**Ipo4 Importin-4, Mus musculus (entries 1 to 175 of 351)**

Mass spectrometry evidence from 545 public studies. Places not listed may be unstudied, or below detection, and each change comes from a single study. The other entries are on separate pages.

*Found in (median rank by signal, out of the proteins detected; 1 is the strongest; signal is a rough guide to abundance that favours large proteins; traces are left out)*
- NSC-34 cells; no. 270 of 6300 (1 study)
- spermatocytes; no. 420 of 7000 (1 study)
- B16-F10 cells; no. 470 of 7400 (1 study)
- activated CD4+ T cells; no. 390 of 4600 (2 studies, 290 to 500)
- embryo; no. 440 of 5700 (1 study)
- round spermatids; no. 470 of 6100 (2 studies, 270 to 670)
- cortical astrocytes; no. 520 of 6500 (1 study)
- head; no. 500 of 5800 (1 study)
- N9 microglia; no. 520 of 6300 (1 study)
- embryo head; no. 580 of 7400 (1 study)
- ML-1 cells; no. 590 of 7000 (1 study)
- somites; no. 630 of 7500 (1 study)
- MH22a cells; no. 590 of 6300 (1 study)
- anterior presomitic mesoderm; no. 650 of 7500 (1 study)
- muscle satellite cells; no. 410 of 2700 (1 study)
- C2C12 cells; no. 640 of 6100 (2 studies, 230 to 1100)
- testis; no. 600 of 5200 (9 studies, middle half 380 to 870)
- spermatogonia; no. 670 of 5900 (2 studies, 660 to 680)
- granulosa cells; no. 500 of 3200 (1 study)
- posterior presomitic mesoderm; no. 830 of 7400 (1 study)
- bEnd.3 cells; no. 720 of 5300 (2 studies, 620 to 810)
- immortalized macrophages; no. 690 of 4900 (1 study)
- activated B cells; no. 890 of 7800 (2 studies, 810 to 980)
- lens fiber cells; no. 500 of 2300 (1 study)
- fibroblasts; no. 880 of 6400 (2 studies, 830 to 920)
- primary neurons; no. 1100 of 9200 (1 study)
- gastruloids; no. 840 of 5000 (1 study)
- tail tendon; no. 580 of 2300 (1 study)
- spinal cord neural stem cells; no. 880 of 5400 (1 study)
- pericytes; no. 860 of 5000 (1 study)
- lens; no. 710 of 3100 (2 studies, 620 to 800)
- IMG microglial cells; no. 1100 of 7700 (2 studies, 1100 to 1200)
- tenocytes; no. 1000 of 6200 (1 study)
- skin fibroblasts; no. 950 of 5400 (1 study)
- lung fibroblasts; no. 1100 of 7100 (1 study)
- BMA3.1A7 cells; no. 990 of 5500 (1 study)
- primary myoblasts; no. 960 of 5000 (2 studies, 380 to 1600)
- LLC cells; no. 1000 of 5500 (1 study)
- neocortex; no. 1000 of 5100 (1 study)
- embryonic cerebral cortex; no. 1100 of 6200 (2 studies, 1100 to 1200)
- blood progenitor cells; no. 1300 of 8300 (1 study)
- KPK cells; no. 860 of 3700 (1 study)
- MEF cells; no. 1000 of 5100 (1 study)
- pancreas; no. 1200 of 7000 (3 studies, 340 to 1700)
- podocytes; no. 1300 of 7400 (1 study)
- TtT/GF cells; no. 680 of 2000 (1 study)
- cytotoxic T cells; no. 1200 of 6600 (5 studies, 1200 to 1900)
- embryonic fibroblasts; no. 1100 of 4800 (26 studies, middle half 770 to 1500)
- MPC3 cells; no. 790 of 2500 (1 study)
- CT26 cells; no. 760 of 2100 (1 study)
- Ba/F3 cells; no. 1200 of 4900 (3 studies, 1000 to 1300)
- lymph node T cells; no. 1400 of 7000 (1 study)
- neural progenitor cells; no. 1200 of 4600 (2 studies, 1100 to 1200)
- RAW264.7 cells; no. 1200 of 5100 (4 studies, 700 to 1300)
- hippocampal neurons; no. 1500 of 7300 (2 studies, 1300 to 1600)
- LM3 cells; no. 1300 of 5800 (1 study)
- cortical cultures (Mus musculus with Human alphaherpesvirus 1); no. 1100 of 4100 (1 study)
- E0771 cells; no. 1400 of 6000 (1 study)
- B cells; no. 1500 of 6800 (2 studies, 1100 to 1800)
- retinal progenitor cells; no. 1200 of 4700 (1 study)
- Neuro-2a cells; no. 1500 of 6900 (3 studies, 950 to 3300)
- B16 cells; no. 1400 of 5600 (1 study)
- embryonic stem cells; no. 1300 of 4900 (26 studies, middle half 950 to 1900)
- midbrain; no. 1300 of 5100 (1 study)
- mammary tumor cells; no. 960 of 2700 (1 study)
- calvarial osteoblasts; no. 1300 of 4800 (1 study)
- CLU177 cells; no. 1200 of 4100 (1 study)
- mast cells; no. 1500 of 6600 (1 study)
- T cells; no. 1600 of 6800 (2 studies, 1400 to 1700)
- ovary; no. 1600 of 6900 (2 studies, 1500 to 1700)
- cortical cultures; no. 1300 of 4200 (1 study)
- NIH-3T3 cells; no. 1400 of 4900 (7 studies, 1000 to 3000)
- MIN6 cells; no. 1500 of 5600 (2 studies, 1400 to 1600)
- iKras PDAC cells; no. 1400 of 5100 (1 study)
- naive CD4+ T cells; no. 1200 of 3800 (3 studies, 510 to 1800)
- cortical neurons; no. 1400 of 5200 (8 studies, middle half 1300 to 1700)
- CGR8 cells; no. 1500 of 6000 (1 study)
- neuroblastoma tumor; no. 1800 of 8200 (2 studies, 680 to 2900)
- thalamus; no. 1900 of 8800 (1 study)
- BV-2 cells; no. 1600 of 6100 (4 studies, 1000 to 2100)
- reprogrammed hepatocytes; no. 1200 of 3800 (1 study)
- AML12 cells; no. 1300 of 4100 (3 studies, 1100 to 2400)
- CD8+ T cells; no. 1700 of 6500 (15 studies, middle half 1300 to 2100)
- Pfa1 cells; no. 1300 of 4100 (1 study)
- intestinal organoids; no. 1500 of 5300 (2 studies, 1300 to 1700)
- mIMCD-3 cells; no. 1500 of 5100 (2 studies, 1300 to 1700)
- cortical neurons (Mus musculus with West Nile virus); no. 1500 of 4800 (1 study)
- glomeruli; no. 2100 of 9700 (1 study)
- reticulocytes; no. 940 of 1900 (1 study)
- preosteoclasts; no. 1600 of 5600 (1 study)
- pluripotent stem cells; no. 1800 of 7000 (1 study)
- lung adenocarcinoma cells; no. 1600 of 5500 (1 study)
- nucleus accumbens; no. 1300 of 3400 (2 studies, 920 to 1600)
- cardiac outflow tract; no. 1700 of 6200 (1 study)
- neural stem cells; no. 1400 of 4000 (3 studies, 840 to 1600)
- AML cells; no. 1600 of 5600 (1 study)
- marginal zone B cells; no. 1500 of 4900 (1 study)
- splenic marginal zone B cells; no. 1500 of 4900 (1 study)
- forepaw; no. 1300 of 3500 (1 study)
- blastocyst; no. 1500 of 4300 (4 studies, 1100 to 2700)
- lymph node fibroblastic reticular cells; no. 1200 of 2800 (1 study)
- thymus; no. 2000 of 7800 (3 studies, 1600 to 3300)
- morula; no. 1300 of 3300 (3 studies, 980 to 1900)
- alveolar macrophages; no. 1400 of 4000 (1 study)
- preCFU-E bone marrow progenitors; no. 1500 of 4400 (1 study)
- primary hepatocytes; no. 1600 of 4900 (2 studies, 1300 to 1900)
- jejunum; no. 1700 of 5400 (3 studies, 1600 to 3600)
- colon (Mus musculus with Citrobacter rodentium); no. 1600 of 4700 (1 study)
- Pfa1 embryonic fibroblasts; no. 1000 of 1900 (1 study)
- blood plasma; no. 1200 of 2400 (1 study)
- skin; no. 1800 of 5500 (2 studies, 1500 to 2100)
- Th17 cells; no. 1700 of 4600 (2 studies, 970 to 2300)
- KP-1 cells; no. 1500 of 3600 (1 study)
- Th2 cells; no. 2100 of 7200 (2 studies, 1700 to 2400)
- hepatoma cells; no. 2300 of 8600 (1 study)
- hypothalamus; no. 1900 of 6200 (6 studies, 950 to 2300)
- osteoclasts; no. 1400 of 3400 (1 study)
- cortical thymic epithelial cells; no. 1400 of 2900 (1 study)
- bone marrow-derived macrophages; no. 2000 of 6200 (8 studies, middle half 1500 to 2200)
- skeletal muscle; no. 2200 of 7500 (2 studies, 2000 to 2400)
- immortalized bone marrow-derived macrophages; no. 1700 of 4400 (5 studies, 1100 to 2100)
- RAW264.7 cells (Mus musculus with Streptococcus suis); no. 1300 of 2800 (1 study)
- liver sinusoidal endothelial cells; no. 2100 of 6500 (1 study)
- C2C12 myotubes; no. 1600 of 3700 (4 studies, 1100 to 1700)
- hepatocytes; no. 1800 of 4900 (4 studies, 1100 to 3900)
- back skin; no. 1600 of 3600 (1 study)
- muscle stem cells; no. 2000 of 5900 (2 studies, 1900 to 2100)
- 8-cell embryo; no. 1600 of 3900 (2 studies, 1500 to 1800)
- sciatic nerve; no. 2100 of 6400 (5 studies, 2000 to 2800)
- paw skin; no. 2200 of 6900 (2 studies, 2100 to 2400)
- pancreatic epithelial cells; no. 1900 of 5400 (1 study)
- T-cell blasts; no. 1700 of 4100 (1 study)
- pancreatic cancer organoids; no. 1900 of 5100 (1 study)
- small cell lung cancer cells; no. 2100 of 5700 (1 study)
- 3T3-L1 adipocytes; no. 1500 of 3000 (1 study)
- sperm; no. 1900 of 4600 (2 studies, 1100 to 2600)
- colon; no. 2100 of 5500 (6 studies, 900 to 3400)
- CD4+ T cells; no. 2400 of 7100 (7 studies, 1800 to 2800)
- kidney medullary cells; no. 1800 of 4200 (1 study)
- preMegE bone marrow progenitors; no. 1800 of 4200 (1 study)
- lung tumor-derived cells; no. 1200 of 1800 (1 study)
- ileum; no. 2200 of 6100 (1 study)
- pancreatic islets; no. 2200 of 5900 (5 studies, 930 to 3300)
- thoracic aorta; no. 2500 of 7900 (1 study)
- cortex; no. 2100 of 5400 (2 studies, 1500 to 2700)
- Hepa 1-6 cells; no. 2500 of 7800 (1 study)
- Y1 cells; no. 1700 of 3400 (1 study)
- bone marrow-derived dendritic cells (Mus musculus with Murine coronavirus); no. 1500 of 2600 (1 study)
- spleen T cells; no. 1700 of 3300 (1 study)
- peritoneal macrophages; no. 2400 of 6800 (1 study)
- naive CD8+ T cells; no. 2000 of 4700 (2 studies, 1800 to 2300)
- distal colon; no. 2300 of 6000 (1 study)
- circle of Willis; no. 1900 of 4000 (1 study)
- bone marrow-derived dendritic cells; no. 1600 of 2900 (2 studies, 1400 to 1800)
- brain; no. 2300 of 5800 (34 studies, middle half 1600 to 2700)
- corpus callosum; no. 2200 of 5100 (2 studies, 1500 to 2800)
- RIL-175 cells; no. 1300 of 1900 (1 study)
- lung tumor; no. 2100 of 5000 (2 studies, 1900 to 2400)
- pancreatic cancer cells; no. 2600 of 7100 (1 study)
- dorsal root ganglion; no. 2700 of 7900 (3 studies, 1800 to 3100)
- proximal colon; no. 2400 of 5900 (1 study)
- macrophages; no. 2300 of 5500 (2 studies, 1500 to 3100)
- epididymal white adipose tissue; no. 2500 of 6700 (2 studies, 2500 to 2600)
- quadriceps muscle; no. 2000 of 4200 (2 studies, 1600 to 2400)
- cultured microglia; no. 2600 of 7000 (1 study)
- spleen; no. 2600 of 7000 (10 studies, middle half 1900 to 3000)
- subcutaneous adipose tissue; no. 2500 of 6200 (2 studies, 2400 to 2500)
- dentate gyrus; no. 2100 of 4700 (1 study)
- cerebral cortex; no. 2500 of 6500 (10 studies, middle half 1900 to 2500)
- small intestine; no. 2400 of 6000 (2 studies, 1900 to 2900)
- activated T cells; no. 1500 of 2300 (1 study)
- muscle; no. 1900 of 3500 (1 study)
- frontal cortex; no. 2100 of 4200 (1 study)
- visceral adipose tissue; no. 2600 of 6400 (2 studies, 2400 to 2700)
- ventral tegmental area; no. 1800 of 3200 (1 study)